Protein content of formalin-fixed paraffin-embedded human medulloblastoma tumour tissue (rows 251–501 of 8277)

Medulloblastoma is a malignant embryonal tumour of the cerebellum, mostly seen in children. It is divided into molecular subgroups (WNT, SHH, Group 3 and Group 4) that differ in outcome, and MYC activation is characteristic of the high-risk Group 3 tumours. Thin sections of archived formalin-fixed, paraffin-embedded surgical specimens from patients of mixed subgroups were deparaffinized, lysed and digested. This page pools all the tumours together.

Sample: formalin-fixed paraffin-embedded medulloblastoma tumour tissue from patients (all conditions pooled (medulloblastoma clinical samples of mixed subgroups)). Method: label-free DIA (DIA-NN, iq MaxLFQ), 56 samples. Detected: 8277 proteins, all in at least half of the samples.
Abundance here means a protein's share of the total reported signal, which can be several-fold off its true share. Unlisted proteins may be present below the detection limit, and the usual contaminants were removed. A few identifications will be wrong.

gene	protein_id	protein_name	abundance (%)	detected_in
EEF1D	P29692	Elongation factor 1-delta	0.061	56/56
SND1	Q7KZF4	Staphylococcal nuclease domain-containing protein 1	0.061	56/56
HADHB	P55084	Trifunctional enzyme subunit beta, mitochondrial	0.06	56/56
GNAO1	P09471	Guanine nucleotide-binding protein G(o) subunit alpha	0.06	56/56
BUB3	O43684	Mitotic checkpoint protein BUB3	0.06	56/56
PRDX3	P30048	Thioredoxin-dependent peroxide reductase, mitochondrial	0.059	56/56
MTHFD1	P11586	C-1-tetrahydrofolate synthase, cytoplasmic	0.059	56/56
GSTP1	P09211	Glutathione S-transferase P	0.059	56/56
MT-CO2	P00403	Cytochrome c oxidase subunit 2	0.059	40/56
PHB2	Q99623	Prohibitin-2	0.058	56/56
DDX1	Q92499	ATP-dependent RNA helicase DDX1	0.058	56/56
LMNA	P02545	Prelamin-A/C	0.058	56/56
RPL3	P39023	Large ribosomal subunit protein uL3	0.057	56/56
PTBP1	P26599	Polypyrimidine tract-binding protein 1	0.057	56/56
ARHGDIA	P52565	Rho GDP-dissociation inhibitor 1	0.057	56/56
NUMA1	Q14980	Nuclear mitotic apparatus protein 1	0.057	56/56
VTN	P04004	Vitronectin	0.057	56/56
KHDRBS1	Q07666	KH domain-containing, RNA-binding, signal transduction-associated protein 1	0.056	56/56
U2AF2	P26368	Splicing factor U2AF 65 kDa subunit	0.056	56/56
ENO2	P09104	Gamma-enolase	0.056	56/56
RBM39	Q14498	RNA-binding protein 39	0.056	56/56
CNTN1	Q12860	Contactin-1	0.056	56/56
SNRPB/SNRPN	P14678	Small nuclear ribonucleoprotein-associated proteins B and B'	0.056	56/56
SRP14	P37108	Signal recognition particle 14 kDa protein	0.056	56/56
PGAM1	P18669	Phosphoglycerate mutase 1	0.056	56/56
PSMB5	P28074	Proteasome subunit beta type-5	0.056	56/56
DCTN2	Q13561	Dynactin subunit 2	0.056	56/56
IGHM	P01871	Immunoglobulin heavy constant mu	0.056	56/56
APEX1	P27695	DNA repair nuclease/redox regulator APEX1	0.056	56/56
WDR1	O75083	WD repeat-containing protein 1	0.056	56/56
RPN1	P04843	Dolichyl-diphosphooligosaccharide--protein glycosyltransferase subunit 1	0.056	56/56
GLO1	Q04760	Lactoylglutathione lyase	0.056	56/56
LUM	P51884	Lumican	0.055	56/56
RPS16	P62249	Small ribosomal subunit protein uS9	0.055	56/56
DDOST	P39656	Dolichyl-diphosphooligosaccharide--protein glycosyltransferase 48 kDa subunit	0.055	56/56
RPS8	P62241	Small ribosomal subunit protein eS8	0.055	56/56
GTF2I	P78347	General transcription factor II-I	0.055	56/56
RPS3A	P61247	Small ribosomal subunit protein eS1	0.055	56/56
COX6C	P09669	Cytochrome c oxidase subunit 6C	0.055	55/56
SET	Q01105	Protein SET	0.055	56/56
DCX	O43602	Neuronal migration protein doublecortin	0.055	51/56
USP5	P45974	Ubiquitin carboxyl-terminal hydrolase 5	0.054	56/56
EIF4A3	P38919	Eukaryotic initiation factor 4A-III	0.054	56/56
MDH1	P40925	Malate dehydrogenase, cytoplasmic	0.054	56/56
CYCS	P99999	Cytochrome c	0.053	56/56
ANXA6	P08133	Annexin A6	0.053	56/56
CCT6A	P40227	T-complex protein 1 subunit zeta	0.053	56/56
SEPTIN7	Q16181	Septin-7	0.053	56/56
HNRNPAB	Q99729	Heterogeneous nuclear ribonucleoprotein A/B	0.052	56/56
SF3B3	Q15393	Splicing factor 3B subunit 3	0.052	56/56
P4HB	P07237	Protein disulfide-isomerase	0.052	56/56
RPL23	P62829	Large ribosomal subunit protein uL14	0.052	56/56
GNAS	P63092	Guanine nucleotide-binding protein G(s) subunit alpha isoforms short	0.052	56/56
XPO1	O14980	Exportin-1	0.051	56/56
CYB5R3	P00387	NADH-cytochrome b5 reductase 3	0.051	56/56
CCAR2	Q8N163	Cell cycle and apoptosis regulator protein 2	0.051	56/56
ST13	P50502	Hsc70-interacting protein	0.051	56/56
ANXA2	P07355	Annexin A2	0.051	56/56
RPL14	P50914	Large ribosomal subunit protein eL14	0.051	56/56
PTBP2	Q9UKA9	Polypyrimidine tract-binding protein 2	0.051	56/56
TGFBI	Q15582	Transforming growth factor-beta-induced protein ig-h3	0.05	56/56
RUVBL2	Q9Y230	RuvB-like 2	0.05	56/56
COX5A	P20674	Cytochrome c oxidase subunit 5A, mitochondrial	0.05	56/56
FUS	P35637	RNA-binding protein FUS	0.05	56/56
PSMA4	P25789	Proteasome subunit alpha type-4	0.05	56/56
VDAC1	P21796	Non-selective voltage-gated ion channel VDAC1	0.05	56/56
ECH1	Q13011	Delta(3,5)-Delta(2,4)-dienoyl-CoA isomerase, mitochondrial	0.049	56/56
EIF5A	P63241	Eukaryotic translation initiation factor 5A-1	0.049	56/56
SERPINA1	P01009	Alpha-1-antitrypsin	0.049	56/56
SFXN1	Q9H9B4	Sideroflexin-1	0.049	56/56
SRRM2	Q9UQ35	Serine/arginine repetitive matrix protein 2	0.049	56/56
RPL34	P49207	Large ribosomal subunit protein eL34	0.049	56/56
EZR	P15311	Ezrin	0.048	56/56
MAP4	P27816	Microtubule-associated protein 4	0.048	56/56
SLC4A1	P02730	Band 3 anion transport protein	0.048	56/56
NIPSNAP1	Q9BPW8	Protein NipSnap homolog 1	0.048	56/56
CCT3	P49368	T-complex protein 1 subunit gamma	0.048	56/56
UBE2M	P61081	NEDD8-conjugating enzyme Ubc12	0.048	56/56
DARS1	P14868	Aspartate--tRNA ligase, cytoplasmic	0.048	56/56
IDH1	O75874	Isocitrate dehydrogenase [NADP] cytoplasmic	0.047	56/56
PCBP2	Q15366	Poly(rC)-binding protein 2	0.047	42/56
VPS35	Q96QK1	Vacuolar protein sorting-associated protein 35	0.046	56/56
SNU13	P55769	NHP2-like protein 1	0.046	56/56
TOP2B	Q02880	DNA topoisomerase 2-beta	0.046	56/56
SRI	P30626	Sorcin	0.046	56/56
RPL29	P47914	Large ribosomal subunit protein eL29	0.046	56/56
PSMA1	P25786	Proteasome subunit alpha type-1	0.046	56/56
RAB7A	P51149	Ras-related protein Rab-7a	0.046	56/56
BLVRA	P53004	Biliverdin reductase A	0.046	56/56
PDXP	Q96GD0	Chronophin	0.046	56/56
SUMO1	P63165	Small ubiquitin-related modifier 1	0.046	55/56
ALDH2	P05091	Aldehyde dehydrogenase, mitochondrial	0.046	56/56
HSD17B10	Q99714	3-hydroxyacyl-CoA dehydrogenase type-2	0.045	56/56
TRA2B	P62995	Transformer-2 protein homolog beta	0.045	56/56
BCLAF1	Q9NYF8	Bcl-2-associated transcription factor 1	0.045	56/56
RPL18A	Q02543	Large ribosomal subunit protein eL20	0.045	56/56
RPL10A	P62906	Large ribosomal subunit protein uL1	0.045	56/56
TAGLN2	P37802	Transgelin-2	0.045	56/56
SNRPA1	P09661	U2 small nuclear ribonucleoprotein A'	0.045	56/56
CAPZA2	P47755	F-actin-capping protein subunit alpha-2	0.045	56/56
FASN	P49327	Fatty acid synthase	0.045	56/56
H3C1/H3-3A/H3C15	P68431	Histone H3.1	0.045	39/56
GLOD4	Q9HC38	Glyoxalase domain-containing protein 4	0.045	56/56
MYL6	P60660	Myosin light polypeptide 6	0.044	56/56
FH	P07954	Fumarate hydratase, mitochondrial	0.044	56/56
H1-4	P10412	Histone H1.4	0.044	34/56
COPA	P53621	Coatomer subunit alpha	0.044	56/56
KCTD12	Q96CX2	BTB/POZ domain-containing protein KCTD12	0.043	56/56
RPS13	P62277	Small ribosomal subunit protein uS15	0.043	56/56
CPSF6	Q16630	Cleavage and polyadenylation specificity factor subunit 6	0.043	56/56
RAC1	P63000	Ras-related C3 botulinum toxin substrate 1	0.043	56/56
COL18A1	P39060	Collagen alpha-1(XVIII) chain	0.043	56/56
DDT	P30046	D-dopachrome decarboxylase	0.043	40/56
RAD23B	P54727	UV excision repair protein RAD23 homolog B	0.042	56/56
PSMB1	P20618	Proteasome subunit beta type-1	0.042	56/56
PA2G4	Q9UQ80	Proliferation-associated protein 2G4	0.042	56/56
LAMB1	P07942	Laminin subunit beta-1	0.042	56/56
GLUD1	P00367	Glutamate dehydrogenase 1, mitochondrial	0.042	56/56
RPS7	P62081	Small ribosomal subunit protein eS7	0.042	56/56
NME2	P22392	Nucleoside diphosphate kinase B	0.042	47/56
HINT1	P49773	Adenosine 5'-monophosphoramidase HINT1	0.042	56/56
GRB2	P62993	Growth factor receptor-bound protein 2	0.042	56/56
CA2	P00918	Carbonic anhydrase 2	0.042	56/56
ACAT1	P24752	Acetyl-CoA acetyltransferase, mitochondrial	0.042	56/56
H1-10	Q92522	Histone H1.10	0.042	56/56
RPL23A	P62750	Large ribosomal subunit protein uL23	0.042	56/56
ATIC	P31939	Bifunctional purine biosynthesis protein ATIC	0.041	56/56
AKR7A2	O43488	Aflatoxin B1 aldehyde reductase member 2	0.041	56/56
DBI	P07108	Acyl-CoA-binding protein	0.041	56/56
PDIA4	P13667	Protein disulfide-isomerase A4	0.041	56/56
PSMD3	O43242	26S proteasome non-ATPase regulatory subunit 3	0.041	56/56
ATP5PO	P48047	ATP synthase peripheral stalk subunit OSCP, mitochondrial	0.041	56/56
CHD4	Q14839	Chromodomain-helicase-DNA-binding protein 4	0.041	56/56
CAT	P04040	Catalase	0.041	56/56
GPD2	P43304	Glycerol-3-phosphate dehydrogenase, mitochondrial	0.041	56/56
TLN1	Q9Y490	Talin-1	0.041	56/56
CNN3	Q15417	Calponin-3	0.041	56/56
MYEF2	Q9P2K5	Myelin expression factor 2	0.041	56/56
HSPB1	P04792	Heat shock protein beta-1	0.041	56/56
HDGF	P51858	Hepatoma-derived growth factor	0.041	56/56
PSMC1	P62191	26S proteasome regulatory subunit 4	0.041	56/56
SNRPD2	P62316	Small nuclear ribonucleoprotein Sm D2	0.041	56/56
RPL5	P46777	Large ribosomal subunit protein uL18	0.04	56/56
PSIP1	O75475	PC4 and SFRS1-interacting protein	0.04	56/56
FARSB	Q9NSD9	Phenylalanine--tRNA ligase beta subunit	0.04	56/56
RBM4	Q9BWF3	RNA-binding protein 4	0.04	56/56
MYH10	P35580	Myosin-10	0.04	56/56
RPL28	P46779	Large ribosomal subunit protein eL28	0.04	56/56
NARS1	O43776	Asparagine--tRNA ligase, cytoplasmic	0.04	56/56
ACP1	P24666	Low molecular weight phosphotyrosine protein phosphatase	0.04	56/56
NID1	P14543	Nidogen-1	0.04	56/56
U2AF1	Q01081	Splicing factor U2AF 35 kDa subunit	0.04	56/56
FKBP4	Q02790	Peptidyl-prolyl cis-trans isomerase FKBP4	0.04	56/56
SARNP	P82979	SAP domain-containing ribonucleoprotein	0.04	56/56
H2AC11/H2AC7/H2AC20/…	P0C0S8	Histone H2A type 1	0.039	39/56
VAT1	Q99536	Synaptic vesicle membrane protein VAT-1 homolog	0.039	56/56
ACADM	P11310	Medium-chain specific acyl-CoA dehydrogenase, mitochondrial	0.039	56/56
DEK	P35659	Protein DEK	0.039	56/56
NDUFS1	P28331	NADH-ubiquinone oxidoreductase 75 kDa subunit, mitochondrial	0.039	56/56
MCM5	P33992	DNA replication licensing factor MCM5	0.039	56/56
HDAC1/HDAC2	Q13547	Histone deacetylase 1	0.039	50/56
ATP5PB	P24539	ATP synthase peripheral stalk subunit b, mitochondrial	0.039	56/56
AP2B1	P63010	AP-2 complex subunit beta	0.039	56/56
IRGQ	Q8WZA9	Immunity-related GTPase family Q protein	0.039	56/56
LAMB2	P55268	Laminin subunit beta-2	0.039	56/56
PSMB6	P28072	Proteasome subunit beta type-6	0.039	56/56
CNDP2	Q96KP4	Cytosolic non-specific dipeptidase	0.038	56/56
TP53BP1	Q12888	TP53-binding protein 1	0.038	56/56
OTUB1	Q96FW1	Ubiquitin thioesterase OTUB1	0.038	56/56
TRA2A	Q13595	Transformer-2 protein homolog alpha	0.038	56/56
ACAA2	P42765	3-ketoacyl-CoA thiolase, mitochondrial	0.038	56/56
SCCPDH	Q8NBX0	Saccharopine dehydrogenase-like oxidoreductase	0.038	56/56
PCMT1	P22061	Protein-L-isoaspartate(D-aspartate) O-methyltransferase	0.038	56/56
PDIA6	Q15084	Protein disulfide-isomerase A6	0.038	56/56
ACTR3	P61158	Actin-related protein 3	0.038	56/56
PSPC1	Q8WXF1	Paraspeckle component 1	0.038	56/56
RPL31	P62899	Large ribosomal subunit protein eL31	0.038	56/56
NOP56	O00567	Nucleolar protein 56	0.038	56/56
RPS10	P46783	Small ribosomal subunit protein eS10	0.038	56/56
SLC25A3	Q00325	Solute carrier family 25 member 3	0.037	56/56
CAPZB	P47756	F-actin-capping protein subunit beta	0.037	56/56
DDB1	Q16531	DNA damage-binding protein 1	0.037	56/56
ARPC4	P59998	Actin-related protein 2/3 complex subunit 4	0.037	56/56
PRELP	P51888	Prolargin	0.037	56/56
DDX39B	Q13838	Spliceosome RNA helicase DDX39B	0.037	56/56
HCFC1	P51610	Host cell factor 1	0.037	56/56
HYOU1	Q9Y4L1	Hypoxia up-regulated protein 1	0.037	56/56
PPP2CB/PPP2CA	P62714	Serine/threonine-protein phosphatase 2A catalytic subunit beta isoform	0.037	55/56
CCT7	Q99832	T-complex protein 1 subunit eta	0.037	56/56
PRPF8	Q6P2Q9	Pre-mRNA-processing-splicing factor 8	0.037	56/56
CAPN1	P07384	Calpain-1 catalytic subunit	0.037	56/56
VCL	P18206	Vinculin	0.036	56/56
SF3B1	O75533	Splicing factor 3B subunit 1	0.036	56/56
GDI2	P50395	Rab GDP dissociation inhibitor beta	0.036	56/56
NPM1	P06748	Nucleophosmin	0.036	56/56
SERPINA3	P01011	Alpha-1-antichymotrypsin	0.036	56/56
SRSF9	Q13242	Serine/arginine-rich splicing factor 9	0.036	56/56
ESD	P10768	S-formylglutathione hydrolase	0.036	56/56
HNRNPUL1	Q9BUJ2	Heterogeneous nuclear ribonucleoprotein U-like protein 1	0.036	56/56
RPL11	P62913	Large ribosomal subunit protein uL5	0.036	56/56
SNRNP70	P08621	U1 small nuclear ribonucleoprotein 70 kDa	0.036	56/56
SH3BGRL3	Q9H299	SH3 domain-binding glutamic acid-rich-like protein 3	0.036	56/56
SNRNP200	O75643	U5 small nuclear ribonucleoprotein 200 kDa helicase	0.036	56/56
SRSF10	O75494	Serine/arginine-rich splicing factor 10	0.036	56/56
PGRMC2	O15173	Membrane-associated progesterone receptor component 2	0.036	56/56
TXNL1	O43396	Thioredoxin-like protein 1	0.036	56/56
CORO1C	Q9ULV4	Coronin-1C	0.036	56/56
PRKCSH	P14314	Glucosidase 2 subunit beta	0.036	56/56
UQCRC1	P31930	Cytochrome b-c1 complex subunit 1, mitochondrial	0.036	56/56
CYC1	P08574	Cytochrome c1, heme protein, mitochondrial	0.035	56/56
PSMA5	P28066	Proteasome subunit alpha type-5	0.035	56/56
SEPTIN9	Q9UHD8	Septin-9	0.035	56/56
EIF4H	Q15056	Eukaryotic translation initiation factor 4H	0.035	56/56
TBCB	Q99426	Tubulin-folding cofactor B	0.035	56/56
TALDO1	P37837	Transaldolase	0.035	56/56
MAPT	P10636	Microtubule-associated protein tau	0.035	56/56
ALDOC	P09972	Fructose-bisphosphate aldolase C	0.035	56/56
PFKM	P08237	ATP-dependent 6-phosphofructokinase, muscle type	0.035	56/56
CLIC1	O00299	Chloride intracellular channel protein 1	0.035	56/56
COX4I1	P13073	Cytochrome c oxidase subunit 4 isoform 1, mitochondrial	0.035	56/56
ANP32A	P39687	Acidic leucine-rich nuclear phosphoprotein 32 family member A	0.035	56/56
CKAP4	Q07065	Cytoskeleton-associated protein 4	0.035	56/56
OXSR1	O95747	Serine/threonine-protein kinase OSR1	0.035	56/56
LRPPRC	P42704	Leucine-rich PPR motif-containing protein, mitochondrial	0.035	56/56
CTBP1	Q13363	C-terminal-binding protein 1	0.034	56/56
PREP	P48147	Prolyl endopeptidase	0.034	56/56
ALDH9A1	P49189	4-trimethylaminobutyraldehyde dehydrogenase	0.034	56/56
EEF1B2	P24534	Elongation factor 1-beta	0.034	56/56
LANCL1	O43813	Glutathione S-transferase LANCL1	0.034	56/56
PDCD6	O75340	Programmed cell death protein 6	0.034	56/56
MCM7	P33993	DNA replication licensing factor MCM7	0.034	56/56
CENPV	Q7Z7K6	Centromere protein V	0.034	56/56
RNPS1	Q15287	RNA-binding protein with serine-rich domain 1	0.034	56/56
MYL12B/MYL12A	O14950	Myosin regulatory light chain 12B	0.034	56/56
NUCKS1	Q9H1E3	Nuclear ubiquitous casein and cyclin-dependent kinase substrate 1	0.034	55/56
RPL17	P18621	Large ribosomal subunit protein uL22	0.034	56/56
PHGDH	O43175	D-3-phosphoglycerate dehydrogenase	0.034	56/56
PSMC6	P62333	26S proteasome regulatory subunit 10B	0.034	56/56
HUWE1	Q7Z6Z7	E3 ubiquitin-protein ligase HUWE1	0.034	56/56
EIF3A	Q14152	Eukaryotic translation initiation factor 3 subunit A	0.034	56/56
EWSR1	Q01844	RNA-binding protein EWS	0.034	56/56
PSMA7	O14818	Proteasome subunit alpha type-7	0.034	56/56
EIF4A2	Q14240	Eukaryotic initiation factor 4A-II	0.034	56/56
EIF2S3	P41091	Eukaryotic translation initiation factor 2 subunit 3	0.034	55/56
KDM1A	O60341	Lysine-specific histone demethylase 1A	0.034	56/56
SELENBP1	Q13228	Methanethiol oxidase	0.034	56/56
BAG6	P46379	Large proline-rich protein BAG6	0.033	56/56
LMAN1	P49257	Protein ERGIC-53	0.033	56/56
DDAH1	O94760	N(G),N(G)-dimethylarginine dimethylaminohydrolase 1	0.033	56/56
UQCRC2	P22695	Cytochrome b-c1 complex subunit 2, mitochondrial	0.033	56/56
PDHB	P11177	Pyruvate dehydrogenase E1 component subunit beta, mitochondrial	0.033	56/56